**DEGP5 (Protease Do-like 5, chloroplastic), Arabidopsis thaliana [Q9SEL7]**

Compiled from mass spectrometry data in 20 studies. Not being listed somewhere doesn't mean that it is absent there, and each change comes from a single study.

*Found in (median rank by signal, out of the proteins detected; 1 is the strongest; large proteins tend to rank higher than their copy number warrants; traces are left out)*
leaf — #1000 of 3100 (6 studies, 270 to 2100)
seedling — #2100 of 5700 (6 studies, 1800 to 3500)
rosette — #2000 of 4600 (2 studies, 1600 to 2400)
whole plant — #2500 of 7300 (2 studies, 2200 to 2800)
shoot — #2700 of 4400 (3 studies, 2200 to 3800)
seed — #4700 of 7800 (1 study)

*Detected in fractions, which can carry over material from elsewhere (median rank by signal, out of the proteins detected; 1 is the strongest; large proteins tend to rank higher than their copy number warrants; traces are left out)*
shoot, thylakoids — #400 of 2600 (1 study)

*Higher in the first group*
whole seedlings of Arabidopsis thaliana Col-0 grown 3 days in the dark | 24 h white light vs 0 h (etiolated) | 4.8× (n=3)
whole seedlings of Arabidopsis thaliana Col-0 grown 3 days in the dark | 48 h white light vs 0 h (etiolated) | 7.7× (n=3)
whole seedlings of Arabidopsis thaliana Col-0 grown 3 days in the dark | 72 h white light vs 0 h (etiolated) | 9.6× (n=3)
whole seedlings of Arabidopsis thaliana Col-0 grown 3 days in the dark | 96 h white light vs 0 h (etiolated) | 9.3× (n=3)